**APZ42_016705, Galactokinase in Daphnia magna**

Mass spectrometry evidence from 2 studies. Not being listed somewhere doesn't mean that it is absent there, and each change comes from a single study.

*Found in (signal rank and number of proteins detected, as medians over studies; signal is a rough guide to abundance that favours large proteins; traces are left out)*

- whole organism  #1300 of 2300 (1 study)
- whole body  #1900 of 4400 (1 study)
- gut  #3200 of 5000 (1 study)